## Cryptococcus neoformans Large subunit ribosomal protein L31e (CNAG_00703)

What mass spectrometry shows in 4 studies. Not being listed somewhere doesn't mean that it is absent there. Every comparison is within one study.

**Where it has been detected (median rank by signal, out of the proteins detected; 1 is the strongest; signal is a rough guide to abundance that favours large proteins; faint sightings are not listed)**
cultured cells; #110 of 2700 (3 studies, 84 to 170)

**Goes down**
Cryptococcus neoformans KN99 cells; DMEM at 37°C and 5% CO2 vs YPD at 30°C, wild type: 2x (n=4)

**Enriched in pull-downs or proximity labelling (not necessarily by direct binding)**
anti-HA pull-downs from Cryptococcus neoformans var. grubii H99 cells grown in YPD; Dnj4-HA pull-down vs untagged wild-type control: 4.4x (n=2)